# CAR10 Protein C2-DOMAIN ABA-RELATED 10 in Arabidopsis thaliana [Q9ZVF1]

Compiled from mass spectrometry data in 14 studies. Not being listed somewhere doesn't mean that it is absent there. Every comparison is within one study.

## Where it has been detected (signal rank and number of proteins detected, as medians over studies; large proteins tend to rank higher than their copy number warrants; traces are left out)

* root; no. 1500 of 6600 (5 studies, 850 to 2500)
* shoot; no. 1600 of 6100 (2 studies, 1300 to 1900)
* leaf; no. 1800 of 3100 (2 studies, 1600 to 1900)
* whole plant; no. 3500 of 8500 (2 studies, 3100 to 3800)
* seedling; no. 3600 of 5400 (5 studies, 2200 to 4300)

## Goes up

* leaves of 28-day-old Arabidopsis thaliana plants; pNHP1 line vs wild type: 3.5× (n=3)
* leaves of 28-day-old Arabidopsis thaliana plants; pNHP2 line vs wild type: 4× (n=3)

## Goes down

* whole seedlings of Arabidopsis thaliana Col-0 grown 3 days in the dark; 96 h white light vs 0 h (etiolated): 2.3× (n=3)
* Arabidopsis thaliana plants; nitrogen starvation vs control with nitrogen, in atg7 knockout: 1.7× (n=4)
* Arabidopsis thaliana plants; nitrogen starvation vs control with nitrogen, in atg8 nine-gene mutant: 1.7× (n=4)